# At2g20550 AT2G20550 protein in Arabidopsis thaliana

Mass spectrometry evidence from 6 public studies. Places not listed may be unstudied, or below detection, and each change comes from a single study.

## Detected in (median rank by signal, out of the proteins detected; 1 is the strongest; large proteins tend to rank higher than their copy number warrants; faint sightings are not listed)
whole plant  no. 6800 of 10000 (1 study)

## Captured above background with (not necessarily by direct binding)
MKK1-TurboID pull-down vs TurboID alone [streptavidin-enriched biotinylated proteins from aerial parts of estradiol-induced transgenic Arabidopsis thaliana plants]: quantified only in MKK1-TurboID (n=3)
MKK2-TurboID pull-down vs TurboID alone [streptavidin-enriched biotinylated proteins from aerial parts of estradiol-induced transgenic Arabidopsis thaliana plants]: quantified only in MKK2-TurboID (n=3)
BIN2-YFP-TurboID vs YFP-YFP-TurboID proximity labeling [transgenic Arabidopsis thaliana seedlings expressing TurboID fusions, grown 16 days on 14N or 15N medium]: 24x (n=2)
GBPL3-TurboID-3HA pull-down vs wild-type control pull-down [streptavidin pull-downs from biotin-treated 7-day-old Arabidopsis thaliana seedlings]: quantified only in GBPL3 bait (n=2)
RGA-TurboID pull-down vs GFP-TurboID control [streptavidin pull-downs from Arabidopsis thaliana seedlings expressing RGA-TurboID vs streptavidin pull-downs from Arabidopsis thaliana seedlings expressing GFP-TurboID]: quantified only in RGA-TurboID (n=3)
NRL5-miniTurbo pull-down vs promoter-only YFP-miniTurbo, both on control plates [miniTurbo proximity-labelling pull-downs from Arabidopsis thaliana seedlings]: 2.1x (n=6)
NRL5-miniTurbo pull-down vs promoter-only YFP-miniTurbo, both under low water potential [miniTurbo proximity-labelling pull-downs from Arabidopsis thaliana seedlings]: 2.2x (n=4)